Title: EXG2 (Glucan 1,3-beta-glucosidase 2), Saccharomyces cerevisiae

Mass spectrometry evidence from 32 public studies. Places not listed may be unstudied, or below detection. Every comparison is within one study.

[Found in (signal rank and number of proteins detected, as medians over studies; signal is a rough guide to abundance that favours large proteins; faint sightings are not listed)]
cultured cells — no. 1700 of 3600 (29 studies, middle half 1300 to 2200)

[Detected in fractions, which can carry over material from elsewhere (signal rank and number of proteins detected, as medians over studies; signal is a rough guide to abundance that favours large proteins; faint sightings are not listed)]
cultured cells, vacuolar membrane — no. 430 of 2600 (1 study)
cultured cells, 6,000 g pellet — no. 1100 of 4000 (1 study)

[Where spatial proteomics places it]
plasma membrane — yeast cells

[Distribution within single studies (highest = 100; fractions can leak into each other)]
fractions of cultured cells: ER membranes, Rtn1 immunoisolation 100, carbonate-washed membranes 59, crude membranes 30, whole 15
fractions of cultured cells: 6,000 g pellet 100, 3,000 g pellet 84, 1,000 g pellet 81, 12,000 g pellet 70, down to 24,000 g pellet 25

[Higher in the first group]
tunicamycin (4 h) vs untreated [wild-type Saccharomyces cerevisiae cells grown in SCD medium]: 1.9-fold (n=4)
42 °C for 30 min then recovery at 25 °C vs 25 °C [soluble fraction of Saccharomyces cerevisiae cultures]: 2.5-fold (n=3)
nitrogen limitation (C/N 50) vs carbon limitation [Saccharomyces cerevisiae chemostat cultures at dilution rate 0.2 per hour]: 1.3-fold (n=2)
nocodazole mitotic arrest (90 min) vs early S-phase (30 min) after release from G1 [W303 Saccharomyces cerevisiae cells synchronized in G1 with alpha factor and released]: 1.3-fold (n=3)
2 ug/ml tunicamycin (3 h) vs untreated [whole-cell homogenate of Saccharomyces cerevisiae (strain SSY122) cells grown in SCD medium]: 2.2-fold (n=3)

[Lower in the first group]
46 °C for 10 min vs 25 °C [soluble fraction of Saccharomyces cerevisiae cultures]: quantified only in 25 °C (n=3)
46 °C for 30 min vs 25 °C [soluble fraction of Saccharomyces cerevisiae cultures]: quantified only in 25 °C (n=3)
oleate vs glucose as carbon source [whole cells of Saccharomyces cerevisiae strain BY4741]: 4-fold (n=4)